**Sulfurtransferase (MPST), Bos taurus**

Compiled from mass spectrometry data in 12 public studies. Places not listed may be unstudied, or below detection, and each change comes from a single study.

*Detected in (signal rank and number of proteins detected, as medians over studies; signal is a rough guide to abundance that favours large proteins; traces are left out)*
- kidney | rank 720 of 5200 (1 study)
- rumen epithelium | rank 580 of 3000 (1 study)
- submandibular gland | rank 640 of 3100 (1 study)
- testis | rank 1200 of 4400 (1 study)
- skeletal muscle | rank 560 of 940 (1 study)
- arcuate nucleus | rank 1800 of 4300 (1 study)
- sperm | rank 1400 of 2500 (1 study)
- endometrial epithelial cells | rank 1200 of 1700 (1 study)
- anterior pituitary | rank 2000 of 3800 (1 study)

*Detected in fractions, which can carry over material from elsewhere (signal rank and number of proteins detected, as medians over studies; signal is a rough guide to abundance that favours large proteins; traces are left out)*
- heart, mitochondria | rank 760 of 3500 (1 study)

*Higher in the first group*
- corpus luteum of German Fleckvieh dairy cows | pregnancy month >7 vs month 1-2 | 1.8x (n=8)
- primary bovine myoblast lines derived from skeletal muscle and expanded in culture | conventional differentiation medium vs undifferentiated myoblasts in myoblast medium | 2.3x (n=2)